# mei-38 (Meiotic 38, isoform C) in Drosophila melanogaster [A0A1Z1CH00]

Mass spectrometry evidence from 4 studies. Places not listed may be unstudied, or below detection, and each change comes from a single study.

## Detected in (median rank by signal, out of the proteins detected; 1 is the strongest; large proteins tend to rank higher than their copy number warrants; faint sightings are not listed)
- larva; #3400 of 5000 (1 study)
- prepupa; #4000 of 6900 (1 study)
- testis; #3800 of 5700 (1 study)

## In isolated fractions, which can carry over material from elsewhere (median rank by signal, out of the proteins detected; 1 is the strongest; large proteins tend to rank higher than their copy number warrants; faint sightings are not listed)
- Kc167 cells, nucleus; #760 of 3600 (1 study)
- L2-4 cells, chromatin; #930 of 3400 (1 study)